Title: FrnE protein-like (PDI) in Arabidopsis thaliana

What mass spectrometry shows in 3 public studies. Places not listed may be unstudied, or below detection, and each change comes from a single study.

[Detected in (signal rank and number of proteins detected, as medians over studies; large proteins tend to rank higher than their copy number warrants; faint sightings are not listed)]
  whole plant  #4100 of 10000 (1 study)

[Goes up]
  rosette leaves of 7-week-old Arabidopsis thaliana Col-0 plants grown in short days; gnat7 knockout vs wild type: 1.9x (n=4)
  whole Arabidopsis thaliana plants; var1-1 mutant vs wild type, under cold stress at 12 °C: quantified only in var1 cold (n=3)